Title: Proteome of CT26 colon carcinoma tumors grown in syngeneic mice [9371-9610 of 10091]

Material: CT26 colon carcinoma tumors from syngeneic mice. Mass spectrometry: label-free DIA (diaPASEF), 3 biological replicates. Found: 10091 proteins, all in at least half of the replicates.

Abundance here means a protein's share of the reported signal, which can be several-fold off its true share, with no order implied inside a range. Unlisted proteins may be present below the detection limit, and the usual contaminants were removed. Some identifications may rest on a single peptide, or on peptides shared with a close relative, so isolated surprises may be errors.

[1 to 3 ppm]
- Acot11 (Acyl-coenzyme A thioesterase 11)
- Adam19 (Disintegrin and metalloproteinase domain-containing protein 19)
- Aste1 (Single-strand DNA endonuclease ASTE1)
- C1qtnf3 (Complement C1q tumor necrosis factor-related protein 3)
- Ccn4 (CCN family member 4)
- Cdh1 (Cadherin-1)
- Chchd5 (Coiled-coil-helix-coiled-coil-helix domain-containing protein 5)
- Cst7 (Cystatin-F)
- Cstpp1 (Centriolar satellite-associated tubulin polyglutamylase complex regulator 1)
- Dnmt3b (DNA (cytosine-5)-methyltransferase 3B)
- Dtx3 (Probable E3 ubiquitin-protein ligase DTX3)
- Elovl6 (Very long chain fatty acid elongase 6)
- Gk5 (Glycerol kinase 5)
- Igh-VJ558 (Ig heavy chain V region 108A)
- Jarid2 (Protein Jumonji)
- Kmt2e (Inactive histone-lysine N-methyltransferase 2E)
- Map3k1 (Mitogen-activated protein kinase kinase kinase 1)
- Mex3b (RNA-binding protein MEX3B)
- Mob3c (MOB kinase activator 3C)
- Mocos (Molybdenum cofactor sulfurase)
- Moxd1 (DBH-like monooxygenase protein 1)
- Naa80 (N-alpha-acetyltransferase 80)
- Nprl2 (GATOR1 complex protein NPRL2)
- Nsd1 (Histone-lysine N-methyltransferase, H3 lysine-36 specific)
- Nudt18 (8-oxo-dGDP phosphatase NUDT18)
- Phf20 (PHD finger protein 20)
- Phospho1 (Phosphoethanolamine/phosphocholine phosphatase)
- Ptprg (Receptor-type tyrosine-protein phosphatase gamma)
- Rbl2 (Retinoblastoma-like protein 2)
- Rbm20 (RNA-binding protein 20)
- Rpusd1 (RNA pseudouridylate synthase domain-containing protein 1)
- S100a14 (Protein S100-A14)
- Scoc (Short coiled-coil protein)
- Sec14l2 (SEC14-like protein 2)
- Slc22a15 (Solute carrier family 22 member 15)
- Slc66a1 (Lysosomal amino acid transporter 1 homolog)
- Slco2b1 (Solute carrier organic anion transporter family member 2B1)
- Synpo2 (Synaptopodin-2)
- Tamalin (General receptor for phosphoinositides 1-associated scaffold protein)
- Tmem17 (Transmembrane protein 17)
- Trerf1 (Transcriptional-regulating factor 1)
- Xkr5 (XK-related protein 5)
- Zfp30 (Zinc finger protein 30)
- Zfp646 (Zinc finger protein 646)

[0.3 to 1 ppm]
- Abcg3 (ATP-binding cassette sub-family G member 3)
- Adam2 (Disintegrin and metalloproteinase domain-containing protein 2)
- Adhfe1 (Hydroxyacid-oxoacid transhydrogenase, mitochondrial)
- Adprm (Manganese-dependent ADP-ribose/CDP-alcohol diphosphatase)
- Alms1 (Centrosome-associated protein ALMS1)
- Angel1 (Protein angel homolog 1)
- Ank2 (Ankyrin-2)
- Arhgef37 (Rho guanine nucleotide exchange factor 37)
- Asb1 (Ankyrin repeat and SOCS box protein 1)
- Atg10 (Ubiquitin-like-conjugating enzyme ATG10)
- Atg16l2 (Protein Atg16l2)
- Atp13a4 (Probable cation-transporting ATPase 13A4)
- Atp1b2 (Sodium/potassium-transporting ATPase subunit beta-2)
- Atp9a (Probable phospholipid-transporting ATPase IIA)
- Atxn7 (Ataxin-7)
- B3gnt9 (UDP-GlcNAc:betaGal beta-1,3-N-acetylglucosaminyltransferase 9)
- Bcor (BCL-6 corepressor)
- Bora (Protein aurora borealis)
- Brdt (Bromodomain testis-specific protein)
- Ca12 (Carbonic anhydrase 12)
- Calhm2 (Calcium homeostasis modulator protein 2)
- Card11 (Caspase recruitment domain-containing protein 11)
- Cbx2 (Chromobox protein homolog 2)
- Ccdc32 (Coiled-coil domain-containing protein 32)
- Ccdc92 (Coiled-coil domain-containing protein 92)
- Cchcr1 (Coiled-coil alpha-helical rod protein 1)
- Ccser2 (Serine-rich coiled-coil domain-containing protein 2)
- Cd302 (CD302 antigen)
- Cd59a (CD59A glycoprotein)
- Cdc25c (M-phase inducer phosphatase 3)
- Cenpl (Centromere protein L)
- Cep83 (Centrosomal protein of 83 kDa)
- Cfap300 (Cilia- and flagella-associated protein 300)
- Cflar (CASP8 and FADD-like apoptosis regulator)
- Chd9 (Chromodomain-helicase-DNA-binding protein 9)
- Col6a6 (Collagen alpha-6(VI) chain)
- Cpne7 (Copine-7)
- Creb3l2 (Cyclic AMP-responsive element-binding protein 3-like protein 2)
- Csf2rb (Cytokine receptor common subunit beta)
- Cyp2j6 (Cytochrome P450 2J6)
- Dcaf12 (DDB1- and CUL4-associated factor 12)
- Dchs1 (Protocadherin-16)
- Def8 (Differentially expressed in FDCP 8)
- Dgcr6 (Protein DGCR6)
- Dnajc18 (DnaJ homolog subfamily C member 18)
- Ece2 (Endothelin-converting enzyme 2)
- Ednra (Endothelin-1 receptor)
- Efna5 (Ephrin-A5)
- Eif5a2 (Eukaryotic translation initiation factor 5A-2)
- Elf4 (ETS-related transcription factor Elf-4)
- Emcn (Endomucin)
- Enc1 (Ectoderm-neural cortex protein 1)
- Enpp2 (Autotaxin)
- Epb41l4a (Band 4.1-like protein 4A)
- Ercc6 (DNA excision repair protein ERCC-6)
- Esrrb (Steroid hormone receptor ERR2)
- Evpl (Envoplakin)
- Fbxw5 (F-box/WD repeat-containing protein 5)
- Fhl5 (Four and a half LIM domains protein 5)
- Flrt3 (Leucine-rich repeat transmembrane protein FLRT3)
- Fstl3 (Follistatin-related protein 3)
- Fv1 (Friend virus susceptibility protein 1)
- Galnt6 (Polypeptide N-acetylgalactosaminyltransferase 6)
- Gas6 (Growth arrest-specific protein 6)
- Gpc6 (Glypican-6)
- Gpr34 (Probable G-protein coupled receptor 34)
- Grk3 (G protein-coupled receptor kinase 3)
- Gypc (Glycophorin-C)
- H2bc14/H2bc18 (Histone H2B type 1-M)
- Hacd1 (Very-long-chain (3R)-3-hydroxyacyl-CoA dehydratase 1)
- Hcar2 (Hydroxycarboxylic acid receptor 2)
- Hlx (H2.0-like homeobox protein)
- Hmcn2 (Hemicentin-2)
- Hsf4 (Heat shock factor protein 4)
- Icoslg (ICOS ligand)
- Ids (Iduronate 2-sulfatase)
- Iftap (Intraflagellar transport-associated protein)
- Igsf10 (Immunoglobulin superfamily member 10)
- Il13ra1 (Interleukin-13 receptor subunit alpha-1)
- Inhba (Inhibin beta A chain)
- Inip (SOSS complex subunit C)
- Itgae (Integrin alpha-E)
- Jag1 (Protein jagged-1)
- Katnbl1 (KATNB1-like protein 1)
- Kctd3 (BTB/POZ domain-containing protein KCTD3)
- Kdelr1 (ER lumen protein-retaining receptor 1)
- Kdm8 (Bifunctional peptidase and arginyl-hydroxylase JMJD5)
- Kiaa0753 (Protein moonraker)
- Klhdc3 (Kelch domain-containing protein 3)
- Kmo (Kynurenine 3-monooxygenase)
- Lama2 (Laminin subunit alpha-2)
- Ldhd (Probable D-lactate dehydrogenase, mitochondrial)
- Loxl2 (Lysyl oxidase homolog 2)
- Lrrc32 (Transforming growth factor beta activator LRRC32)
- Magi3 (Membrane-associated guanylate kinase, WW and PDZ domain-containing protein 3)
- Mbp (Myelin basic protein)
- Mcm8 (DNA helicase MCM8)
- Megf8 (Multiple epidermal growth factor-like domains protein 8)
- Mettl4 (N(6)-adenine-specific methyltransferase METTL4)
- Mex3c (RNA-binding E3 ubiquitin-protein ligase MEX3C)
- Mgarp (Protein MGARP)
- Mid1 (E3 ubiquitin-protein ligase Midline-1)
- Mlxip (MLX-interacting protein)
- Msantd3 (Myb/SANT-like DNA-binding domain-containing protein 3)
- Msantd4 (Myb/SANT-like DNA-binding domain-containing protein 4)
- Msrb2 (Methionine-R-sulfoxide reductase B2, mitochondrial)
- Mtmr11 (Myotubularin-related protein 11)
- Mynn (Myoneurin)
- N4bp2l2 (NEDD4-binding protein 2-like 2)
- Nlgn4l/Nlgn2/Nlgn3 (Neuroligin 4-like)
- Ntn1 (Netrin-1)
- Nudt7 (Peroxisomal coenzyme A diphosphatase NUDT7)
- Otud5 (OTU domain-containing protein 5)
- P01896 (H-2 class I histocompatibility antigen, alpha chain)
- Pard6g (Partitioning defective 6 homolog gamma)
- Pcbp3 (Poly(rC)-binding protein 3)
- Pcgf1 (Polycomb group RING finger protein 1)
- Pck1 (Phosphoenolpyruvate carboxykinase, cytosolic [GTP])
- Pclaf (PCNA-associated factor)
- Pde4d (3',5'-cyclic-AMP phosphodiesterase 4D)
- Pde5a (cGMP-specific 3',5'-cyclic phosphodiesterase)
- Pdss1 (All trans-polyprenyl-diphosphate synthase PDSS1)
- Phlpp1 (PH domain leucine-rich repeat-containing protein phosphatase 1)
- Phtf2 (Protein PHTF2)
- Pitpnm2 (Membrane-associated phosphatidylinositol transfer protein 2)
- Plb1 (Phospholipase B1, membrane-associated)
- Plcb2 (1-phosphatidylinositol 4,5-bisphosphate phosphodiesterase beta-2)
- Plekhg2 (Pleckstrin homology domain-containing family G member 2)
- Plscr2 (Phospholipid scramblase 2)
- Poll (DNA polymerase lambda)
- Polm (DNA-directed DNA/RNA polymerase mu)
- Ptov1 (Prostate tumor-overexpressed gene 1 protein homolog)
- Ptpn3 (Tyrosine-protein phosphatase non-receptor type 3)
- Q149G0 (UPF0561 protein C2orf68 homolog)
- Q8K2W9 (Uncharacterized protein C14orf93 homolog)
- Rad54l2 (Helicase ARIP4)
- Rapgef4 (Rap guanine nucleotide exchange factor 4)
- Rassf7 (Ras association domain-containing protein 7)
- Rbm4b (RNA-binding protein 4B)
- Rcor2 (REST corepressor 2)
- Rcsd1 (CapZ-interacting protein)
- Rftn2 (Raftlin-2)
- Robo4 (Roundabout homolog 4)
- Rpain (RPA-interacting protein)
- Rsad1 (Radical S-adenosyl methionine domain-containing protein 1, mitochondrial)
- Rtn4rl2 (Reticulon-4 receptor-like 2)
- Rubcn (Run domain Beclin-1-interacting and cysteine-rich domain-containing protein)
- Rusc1 (AP-4 complex accessory subunit RUSC1)
- Rwdd2b (RWD domain-containing protein 2B)
- Sac3d1 (SAC3 domain-containing protein 1)
- Sanbr (SANT and BTB domain regulator of class switch recombination)
- Skil (Ski-like protein)
- Slc18b1 (MFS-type transporter SLC18B1)
- Slc25a43 (Solute carrier family 25 member 43)
- Slc2a13 (Proton myo-inositol cotransporter)
- Slc67a1 (Solute carrier family 22 member 18)
- Slfn2 (Schlafen family member 2)
- Slx4ip (Protein SLX4IP)
- Snapc2 (snRNA-activating protein complex subunit 2)
- Spata2 (Spermatogenesis-associated protein 2)
- Ssh2 (Protein phosphatase Slingshot homolog 2)
- Sspo (SCO-spondin)
- St8sia4 (CMP-N-acetylneuraminate-poly-alpha-2,8-sialyltransferase)
- Stat4 (Signal transducer and activator of transcription 4)
- Stfa3 (Stefin-3)
- Stil (SCL-interrupting locus protein homolog)
- Taf4b (Transcription initiation factor TFIID subunit 4B)
- Talpid3 (Protein TALPID3)
- Tbc1d12 (TBC1 domain family member 12)
- Tbx15 (T-box transcription factor TBX15)
- Tcaf2 (TRPM8 channel-associated factor 2)
- Tcf3 (Transcription factor E2-alpha)
- Tdrd5 (Tudor domain-containing protein 5)
- Tnik (Traf2 and NCK-interacting protein kinase)
- Ttc3 (E3 ubiquitin-protein ligase TTC3)
- Ttc39a (Tetratricopeptide repeat protein 39A)
- Ttll4 (Tubulin monoglutamylase TTLL4)
- Ubn1 (Ubinuclein-1)
- Usp54 (Ubiquitin carboxyl-terminal hydrolase 54)
- Vegfd (Vascular endothelial growth factor D)
- Whamm (WASP homolog-associated protein with actin, membranes and microtubules)
- Wipf2 (WAS/WASL-interacting protein family member 2)
- Xylb (Xylulose kinase)
- Yju2b (Probable splicing factor YJU2B)
- Zap70 (Tyrosine-protein kinase ZAP-70)
- Zfp11 (Zinc finger protein 11)
- Zkscan3 (Zinc finger protein with KRAB and SCAN domains 3)
- Zmym5 (Zinc finger MYM-type protein 5)
- Znf219 (Zinc finger protein 219)
- Znf250 (Zinc finger protein 250)
- Znf316 (Zinc finger protein 316)
- Znf513 (Zinc finger protein 513)
- Znf526 (Zinc finger protein 526)
- Znf654 (Zinc finger protein 654)
- Zup1 (Zinc finger-containing ubiquitin peptidase 1)
- Zxdb (Zinc finger X-linked protein ZXDB)